== Mus musculus Dhrs1 (Dehydrogenase/reductase SDR family member 1) (entries 1 to 224 of 449) ==

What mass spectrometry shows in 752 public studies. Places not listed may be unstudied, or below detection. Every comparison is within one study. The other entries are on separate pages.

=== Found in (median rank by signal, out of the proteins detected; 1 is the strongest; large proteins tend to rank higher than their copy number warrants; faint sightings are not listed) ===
- cortico-hippocampal neurons [#110 of 3800 (1 study)]
- suprachiasmatic nucleus [#88 of 1500 (1 study)]
- hippocampal slice culture [#97 of 1800 (1 study)]
- cortical cultures [#160 of 4200 (1 study)]
- cortical astrocytes [#160 of 3900 (2 studies, 160 to 170)]
- splenic red pulp macrophages [#280 of 6400 (1 study)]
- cortical cultures (Mus musculus with Human alphaherpesvirus 1) [#240 of 4100 (1 study)]
- mixed forebrain culture [#230 of 3300 (1 study)]
- astrocytes [#370 of 6800 (2 studies, 46 to 690)]
- hippocampal neurons [#480 of 7300 (2 studies, 260 to 700)]
- hepatocytes [#400 of 3900 (5 studies, 280 to 1600)]
- hepatoma cells [#620 of 8600 (1 study)]
- gonadal white adipocytes [#590 of 7600 (1 study)]
- lung fibroblasts [#590 of 7100 (1 study)]
- liver [#490 of 4500 (97 studies, middle half 390 to 600)]
- bone marrow-derived dendritic cells (Mus musculus with Murine coronavirus) [#370 of 2600 (1 study)]
- kidney tubules [#580 of 6100 (2 studies, 530 to 620)]
- peritoneal mast cells [#560 of 4700 (1 study)]
- sperm [#540 of 4200 (3 studies, 420 to 860)]
- intestine [#650 of 6000 (4 studies, 140 to 740)]
- dorsal root ganglion [#740 of 7900 (3 studies, 630 to 960)]
- preosteoclasts [#630 of 5600 (1 study)]
- pulmonary artery smooth muscle cells [#440 of 2200 (1 study)]
- bone marrow inflammatory monocytes [#760 of 6700 (1 study)]
- liver-recruited macrophages [#640 of 4600 (1 study)]
- bone marrow monocytes [#620 of 4100 (1 study)]
- paw skin [#830 of 6900 (2 studies, 800 to 860)]
- spinal cord macrophages [#910 of 8400 (1 study)]
- jejunum [#670 of 4500 (4 studies, 430 to 2300)]
- mast cells [#860 of 6600 (1 study)]
- kidney [#720 of 4600 (29 studies, middle half 620 to 920)]
- monocytic MDSCs [#460 of 1900 (1 study)]
- neocortex [#780 of 5100 (1 study)]
- cultured microglia [#910 of 7000 (1 study)]
- thoracic aorta [#970 of 7900 (1 study)]
- blood basophils [#670 of 3700 (1 study)]
- Hoxb8-derived macrophages [#790 of 5100 (2 studies, 470 to 1100)]
- skin fibroblasts [#830 of 5400 (1 study)]
- cortical neurons [#800 of 4900 (9 studies, middle half 710 to 1200)]
- primary hepatocytes [#810 of 4900 (2 studies, 750 to 880)]
- Hoxb8-derived neutrophils [#730 of 3900 (1 study)]
- hematopoietic progenitor cells [#960 of 6600 (1 study)]
- gastric epithelial cells [#780 of 4400 (1 study)]
- gonadal adipose tissue [#950 of 6400 (1 study)]
- thalamus [#1100 of 8800 (1 study)]
- bone marrow-derived macrophages [#790 of 4300 (12 studies, middle half 660 to 1000)]
- tenocytes [#950 of 6200 (1 study)]
- primary neurons [#850 of 5000 (2 studies, 330 to 1400)]
- T cells [#940 of 6100 (3 studies, 430 to 1900)]
- small intestine [#870 of 5200 (3 studies, 140 to 1500)]
- microglia [#940 of 6000 (9 studies, middle half 870 to 1100)]
- peritoneal exudate cells [#850 of 4700 (1 study)]
- intestinal organoids [#850 of 4600 (3 studies, 590 to 910)]
- peritoneal macrophages [#1000 of 6800 (1 study)]
- glomerulus [#920 of 5100 (4 studies, 470 to 1800)]
- IMG microglial cells [#1200 of 7700 (2 studies, 920 to 1400)]
- colon epithelium (Mus musculus with Citrobacter rodentium) [#1100 of 6300 (1 study)]
- pancreas [#690 of 2700 (5 studies, 290 to 970)]
- kidney medullary cells [#870 of 4200 (1 study)]
- stomach [#1200 of 7700 (3 studies, 1100 to 1300)]
- KPK cells [#820 of 3700 (1 study)]
- sciatic nerve [#1000 of 5500 (6 studies, 520 to 1300)]
- cortical thymic epithelial cells [#740 of 2900 (1 study)]
- blood myeloid cells [#1100 of 6000 (1 study)]
- MutuDC cells [#1100 of 6400 (1 study)]
- epididymal white adipose tissue [#970 of 4800 (5 studies, 560 to 1200)]
- adipose tissue [#1100 of 6500 (1 study)]
- C2C12 myotubes [#870 of 3700 (4 studies, 700 to 1400)]
- type II pneumocytes [#580 of 1600 (1 study)]
- TtT/GF cells [#640 of 2000 (1 study)]
- kidney cortex [#590 of 1700 (1 study)]
- circle of Willis [#930 of 4000 (1 study)]
- macrophages [#1100 of 5500 (2 studies, 950 to 1300)]
- small intestine epithelium [#970 of 4200 (2 studies, 740 to 1200)]
- embryonic cerebral cortex [#1200 of 6200 (2 studies, 1000 to 1300)]
- cardiomyocytes [#1100 of 5800 (2 studies, 1000 to 1300)]
- spleen [#1200 of 6300 (12 studies, middle half 1100 to 1400)]
- pancreatic cancer organoids [#1100 of 5100 (1 study)]
- lung neutrophils [#950 of 4000 (2 studies, 900 to 1000)]
- subcutaneous white adipose tissue [#1200 of 6100 (3 studies, 720 to 1200)]
- brown adipose tissue [#1000 of 4300 (11 studies, middle half 900 to 1400)]
- glomeruli [#1500 of 9700 (1 study)]
- subcutaneous adipose tissue [#1200 of 6200 (2 studies, 660 to 1800)]
- dentate gyrus [#1100 of 4700 (1 study)]
- embryo head [#1300 of 7400 (1 study)]
- lymph node fibroblastic reticular cells [#820 of 2800 (1 study)]
- intestinal epithelial cells [#1300 of 7300 (1 study)]
- leukemia stem cells [#1200 of 6100 (2 studies, 1100 to 1300)]
- kidney glomerulus [#1500 of 8800 (1 study)]
- thymus [#1400 of 7800 (3 studies, 1000 to 2200)]
- N9 microglia [#1300 of 6300 (1 study)]
- bone marrow-derived dendritic cells [#870 of 2900 (2 studies, 350 to 1400)]
- GT1-7 cells [#990 of 3700 (1 study)]
- spinal cord stem cell cultures [#1200 of 4900 (1 study)]
- embryonic fibroblasts [#1200 of 5500 (23 studies, middle half 1100 to 2100)]
- B16 cells [#1200 of 5600 (1 study)]
- right atrium [#1200 of 5500 (2 studies, 820 to 1700)]
- prefrontal cortex [#1300 of 5600 (4 studies, 970 to 1500)]
- calvarial osteoblasts [#1200 of 4800 (1 study)]
- left atrium [#1200 of 5300 (2 studies, 850 to 1600)]
- J774A.1 cells [#1300 of 5900 (1 study)]
- BMA3.1A7 cells [#1300 of 5500 (1 study)]
- ventral tegmental area [#990 of 3200 (1 study)]
- RAW264.7 cells [#1200 of 5100 (4 studies, 790 to 1500)]
- kidney (Mus musculus with Mouse kidney parvovirus) [#810 of 2100 (1 study)]
- γδT17 cells [#1400 of 6100 (1 study)]
- C2C12 cells [#1400 of 6100 (2 studies, 1000 to 1700)]
- visceral adipose tissue [#1400 of 6300 (2 studies, 830 to 2000)]
- fibroblasts [#1400 of 6400 (2 studies, 1300 to 1500)]
- synovial fluid cells [#1000 of 3100 (1 study)]
- brain endothelial cells [#1200 of 4300 (5 studies, 790 to 1500)]
- pericytes [#1300 of 5000 (1 study)]
- alveolar type 2 cells [#1100 of 3700 (1 study)]
- cerebellum [#1200 of 4500 (10 studies, middle half 1000 to 1700)]
- corpus callosum [#1300 of 5100 (2 studies, 1000 to 1600)]
- forebrain [#1600 of 7600 (1 study)]
- oocytes [#990 of 2800 (6 studies, 510 to 2800)]
- ovary [#1500 of 6900 (2 studies, 1200 to 1900)]
- MIN6 cells [#1400 of 5600 (2 studies, 1100 to 1700)]
- inhibitory forebrain neurons [#1200 of 3800 (1 study)]
- liver sinusoidal endothelial cells [#1500 of 6500 (1 study)]
- hypothalamus [#1500 of 6000 (7 studies, 1100 to 4200)]
- KP-1 cells [#1200 of 3600 (1 study)]
- spinal cord [#1100 of 3300 (5 studies, 830 to 1700)]
- bone marrow neutrophils [#1200 of 4000 (3 studies, 920 to 1300)]
- NCU10K cells [#1200 of 3600 (1 study)]
- lung tumor [#1400 of 5000 (2 studies, 490 to 2200)]
- calvaria [#1300 of 4600 (1 study)]
- cortex [#1400 of 5400 (2 studies, 640 to 2200)]
- heart left ventricle [#1400 of 5000 (3 studies, 1200 to 1700)]
- brain [#1400 of 5000 (43 studies, middle half 1200 to 1700)]
- brainstem [#1400 of 5000 (2 studies, 1100 to 1700)]
- right ventricle [#1400 of 4900 (3 studies, 1000 to 1400)]
- AML12 cells [#1200 of 4100 (3 studies, 1000 to 2100)]
- left ventricle [#1400 of 4800 (5 studies, 1100 to 1500)]
- LM3 cells [#1500 of 5800 (1 study)]
- pancreatic islets [#1500 of 5900 (5 studies, 1300 to 2800)]
- activated B cells [#1700 of 7800 (2 studies, 1400 to 2000)]
- posterior presomitic mesoderm [#1700 of 7400 (1 study)]
- CD4+ T cells [#1700 of 7100 (7 studies, 1400 to 2100)]
- LLC cells [#1500 of 5500 (1 study)]
- RIL-175 cells [#880 of 1900 (1 study)]
- anterior presomitic mesoderm [#1700 of 7500 (1 study)]
- peripheral nerve [#1100 of 2900 (1 study)]
- distal colon [#1600 of 6000 (1 study)]
- somites [#1800 of 7500 (1 study)]
- Paneth cells (Mus musculus with Salmonella enterica) [#1400 of 4600 (1 study)]
- prostate [#1100 of 3100 (2 studies, 970 to 1300)]
- bone marrow-derived macrophages (Mus musculus with Mycobacterium avium) [#960 of 2100 (1 study)]
- round spermatids [#1600 of 6100 (2 studies, 1400 to 1800)]
- Y1 cells [#1200 of 3400 (1 study)]
- Neuro-2a cells [#1500 of 5200 (4 studies, 1100 to 2800)]
- colon [#1400 of 4400 (8 studies, middle half 1300 to 1900)]
- hippocampal graft (Homo sapiens with Mus musculus) [#1800 of 7600 (1 study)]
- mesangial cells [#1200 of 3500 (1 study)]
- spinal cord neural stem cells [#1600 of 5400 (1 study)]
- superior mesenteric artery [#1000 of 2400 (1 study)]
- neural stem cells [#1300 of 3700 (4 studies, 420 to 1700)]
- large intestine [#1800 of 7300 (1 study)]
- Paneth cells [#1500 of 4600 (1 study)]
- hippocampus [#1400 of 4300 (40 studies, middle half 1100 to 1900)]
- cecum [#1400 of 4200 (1 study)]
- muscle [#1300 of 3500 (1 study)]
- gastrocnemius muscle [#1500 of 4700 (2 studies, 800 to 2200)]
- cortical GFP-negative cells [#1400 of 3900 (2 studies, 1300 to 1400)]
- immortalized bone marrow-derived macrophages [#1500 of 4400 (5 studies, 1200 to 1900)]
- testis [#1600 of 5200 (9 studies, middle half 1400 to 1800)]
- lung [#1700 of 5700 (19 studies, middle half 1200 to 1800)]
- saliva [#1200 of 2700 (1 study)]
- lymph node T cells [#1900 of 7000 (1 study)]
- NSC-34 cells [#1800 of 6300 (1 study)]
- reprogrammed hepatocytes [#1400 of 3800 (1 study)]
- colon epithelial cells [#1500 of 4700 (5 studies, 690 to 1800)]
- pelvis [#1800 of 6100 (1 study)]
- lung adenocarcinoma cells [#1700 of 5500 (1 study)]
- MEF cells [#1600 of 5100 (1 study)]
- mIMCD-3 cells [#1600 of 5100 (2 studies, 970 to 2200)]
- pancreatic epithelial cells [#1700 of 5400 (1 study)]
- bEnd.3 cells [#1700 of 5300 (2 studies, 1600 to 1700)]
- forearm bone [#1800 of 6400 (1 study)]
- alveolar macrophages [#1500 of 4000 (1 study)]
- bone marrow [#1500 of 4400 (4 studies, 1500 to 1800)]
- striatum [#1700 of 5700 (7 studies, 190 to 2800)]
- tendon [#1400 of 3600 (1 study)]
- femur [#1800 of 6200 (1 study)]
- podocytes [#1700 of 5500 (2 studies, 1200 to 2200)]
- ileum [#1800 of 6100 (1 study)]
- cerebral cortex [#1600 of 4800 (14 studies, middle half 1400 to 1900)]
- forebrain excitatory neurons [#1600 of 4700 (1 study)]
- cortical neurons (Mus musculus with West Nile virus) [#1600 of 4800 (1 study)]
- back skin [#1400 of 3600 (1 study)]
- lineage-negative bone marrow cells [#1500 of 4000 (1 study)]
- lens [#1300 of 3100 (2 studies, 1300 to 1400)]
- hippocampal CA pyramidal cell layer [#1500 of 3800 (1 study)]
- oocytes and preimplantation embryos [#1200 of 2600 (1 study)]
- skin [#1200 of 2600 (4 studies, 770 to 1600)]
- proximal colon [#1800 of 5900 (1 study)]
- E0771 cells [#1900 of 6000 (1 study)]
- heart [#1600 of 4200 (25 studies, middle half 1400 to 2000)]
- cardiac endothelial cells [#1100 of 2100 (1 study)]
- osteoclasts [#1400 of 3400 (1 study)]
- glomerular endothelial cells [#1600 of 4000 (1 study)]
- nucleus accumbens [#1500 of 3600 (2 studies, 1000 to 1900)]
- cecal submucosal edema [#1100 of 2100 (1 study)]
- B cells [#1900 of 6000 (3 studies, 1100 to 2600)]
- embryo [#1800 of 5400 (2 studies, 1500 to 2200)]
- activated splenocytes [#1800 of 5000 (1 study)]
- AML cells [#1900 of 5600 (1 study)]
- cultured hippocampal neurons [#1700 of 4400 (1 study)]
- EpH4 cells [#1100 of 1800 (1 study)]
- primary myoblasts [#1800 of 5000 (2 studies, 1200 to 2400)]
- forepaw [#1500 of 3500 (1 study)]
- 3T3-L1 adipocytes [#1400 of 3000 (1 study)]
- pancreatic cancer cells [#2200 of 7100 (1 study)]
- skeletal muscle [#2100 of 6500 (3 studies, 1900 to 2300)]
- Ba/F3 cells [#1900 of 5300 (2 studies, 1400 to 2400)]
- ear dermis [#1100 of 2000 (1 study)]
- metaphase II oocytes [#1100 of 1600 (1 study)]
- neural progenitor cells [#1800 of 4600 (2 studies, 1200 to 2400)]
- immortalized macrophages [#1500 of 3400 (2 studies, 740 to 2300)]
- olfactory bulb [#1600 of 3600 (3 studies, 1200 to 2300)]
- back skin dermis [#1100 of 1900 (1 study)]
- Purkinje cells [#1400 of 2600 (1 study)]
- retina [#1800 of 4400 (13 studies, middle half 1300 to 1900)]